Title: Arabidopsis thaliana BAM1 (Beta-amylase 1, chloroplastic)

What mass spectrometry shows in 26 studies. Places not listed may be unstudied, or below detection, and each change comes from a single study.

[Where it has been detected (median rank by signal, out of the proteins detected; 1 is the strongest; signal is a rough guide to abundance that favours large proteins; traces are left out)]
- rosette; #1300 of 2500 (1 study)
- leaf epidermis; #2000 of 3700 (1 study)
- seedling; #2500 of 5700 (6 studies, 1600 to 3600)
- leaf; #1900 of 3200 (3 studies, 1100 to 2800)
- shoot; #2800 of 6000 (3 studies, 2400 to 4000)
- seed; #3300 of 7800 (1 study)
- leaf epidermis (Arabidopsis thaliana with Fusarium graminearum); #2300 of 3600 (1 study)
- root; #3100 of 6600 (5 studies, 2200 to 3600)
- whole plant; #2700 of 4600 (5 studies, 1700 to 3000)

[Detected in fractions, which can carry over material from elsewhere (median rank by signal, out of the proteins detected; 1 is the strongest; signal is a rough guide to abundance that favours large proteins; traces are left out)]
- root, plasma membrane; #600 of 4800 (1 study)
- cultured cells, clathrin-coated vesicles; #990 of 3400 (1 study)

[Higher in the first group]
- phosphate vs phosphate-starved, in Arabidopsis thaliana suspension cell cultures: 2.3-fold (n=4)
- phosphate vs phosphite, in Arabidopsis thaliana suspension cell cultures: 2.2-fold (n=4)
- var1-1 mutant vs wild type, under cold stress at 12 °C, in whole Arabidopsis thaliana plants: 2.1-fold (n=3)
- carbon starvation vs control with carbon, in atg5 knockout, in Arabidopsis thaliana plants: 2.2-fold (n=4)
- nitrogen starvation vs control with nitrogen, in atg5 knockout, in Arabidopsis thaliana plants: 1.8-fold (n=4)
- carbon starvation vs control with carbon, in atg7 knockout, in Arabidopsis thaliana plants: 2.3-fold (n=4)
- nitrogen starvation vs control with nitrogen, in atg7 knockout, in Arabidopsis thaliana plants: 1.7-fold (n=4); this study has 2 more such comparisons

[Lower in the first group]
- 10 mM KNO3 vs 1 mM KNO3, in anac mutant, in roots of 11-day-old Arabidopsis thaliana seedlings: 3.6-fold (n=3)

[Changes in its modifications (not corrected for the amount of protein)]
- K785 ubiquitination (K-ε-GG) (O49545): dexamethasone (10 µM, 6 h, VND7 induction) vs mock, in VND7-VP16-GR line, in 10-day-old Arabidopsis thaliana seedlings: 2-fold higher (n=4)